## SCARB2 (Scavenger receptor class B member 2) in Bos taurus

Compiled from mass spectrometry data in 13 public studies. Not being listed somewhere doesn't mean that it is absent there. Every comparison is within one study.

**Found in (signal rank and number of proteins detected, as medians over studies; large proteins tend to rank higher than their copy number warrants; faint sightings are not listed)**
4-6 cell embryo; #180 of 1600 (1 study)
embryo; #230 of 1700 (1 study)
granulosa cells; #360 of 4100 (1 study)
8-12 cell embryo; #280 of 1600 (1 study)
cumulus cells; #390 of 2100 (1 study)
anterior pituitary; #520 of 3800 (1 study)
myoblasts; #940 of 4800 (1 study)
endometrial epithelial cells; #600 of 1700 (1 study)
blastocyst; #680 of 2200 (2 studies, 460 to 900)
testis; #1100 of 4400 (1 study)
kidney; #1600 of 5200 (1 study)
corpus luteum; #1000 of 1700 (1 study)
arcuate nucleus; #2200 of 4300 (1 study)

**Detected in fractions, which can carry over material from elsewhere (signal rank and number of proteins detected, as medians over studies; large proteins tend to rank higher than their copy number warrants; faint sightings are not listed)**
rod outer segments, membranes; #540 of 2900 (1 study)

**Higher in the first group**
corpus luteum of German Fleckvieh dairy cows | estrous cycle day 8-12 vs day 5-7 | 1.5-fold (n=8)
corpus luteum of German Fleckvieh dairy cows | pregnancy month >7 vs month 1-2 | 1.9-fold (n=8)
primary bovine myoblast lines derived from skeletal muscle and expanded in culture | conventional differentiation medium vs undifferentiated myoblasts in myoblast medium | 4.2-fold (n=2)